# MAPK8IP2, C-Jun-amino-terminal kinase-interacting protein 2, Homo sapiens [Q13387]

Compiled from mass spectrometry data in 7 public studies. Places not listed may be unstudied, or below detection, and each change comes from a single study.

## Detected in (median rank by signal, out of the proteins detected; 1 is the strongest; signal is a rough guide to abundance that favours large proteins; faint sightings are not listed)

• iPSC-derived neurons | no. 5200 of 8200 (2 studies)

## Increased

• MG132 vs DMSO in complete medium [human HEK293T cells]: quantified only in MG132 complete (n=4)
• Ngn2-induced neurons (18 days) vs hiPSCs [human hiPSC-derived Ngn2-induced neurons vs human hiPSCs]: 19x (n=2)
• day 7 of neuronal induction vs undifferentiated iPSCs [human iPSC-derived cells carrying doxycycline-inducible NGN2, cultured feeder-free]: quantified only in Day 7 neurons (n=3)
• day 14 of neuronal induction vs undifferentiated iPSCs [human iPSC-derived cells carrying doxycycline-inducible NGN2, cultured feeder-free]: quantified only in Day 14 neurons (n=3)
• day 3 of neuronal differentiation vs undifferentiated iPSCs [human KOLF2.1J iPSCs differentiated into neurons in culture]: 15x (n=5)
• day 7 of neuronal differentiation vs undifferentiated iPSCs [human KOLF2.1J iPSCs differentiated into neurons in culture]: 12x (n=5)
• day 10 of neuronal differentiation vs undifferentiated iPSCs [human KOLF2.1J iPSCs differentiated into neurons in culture]: 8.7x (n=5)
• day 14 of neuronal differentiation vs undifferentiated iPSCs [human KOLF2.1J iPSCs differentiated into neurons in culture]: 9.2x (n=5); this study has 2 more such comparisons
• day 5 vs day 3 of doxycycline-induced NGN3 differentiation [human NGN3-inducible iPSC-derived neurons (NGN3m line) differentiated in culture]: quantified only in Day 5 (n=3)

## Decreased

• Torin vs untreated, in quintuple ER-phagy receptor knockout [day-12 induced neurons derived from human H9 embryonic stem cells]: 1.4x (n=3)
• H1N1 (MOI 5, 5 days) vs mock infection [human iPSC-derived (KOLF2.1J) neurons differentiated for 21 days]: 2.5x (n=3)